4-Formylaminoantipyrine

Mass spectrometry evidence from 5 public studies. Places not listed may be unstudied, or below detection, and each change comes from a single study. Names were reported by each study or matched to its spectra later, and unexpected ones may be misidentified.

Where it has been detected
- river water (microbial community): 2 studies
- drinking water (microbial community): 1 study
- coastal seawater (microbial community): 1 study

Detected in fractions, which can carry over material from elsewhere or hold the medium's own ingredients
- river water, PPL-extractable dissolved organic matter (microbial community): 1 study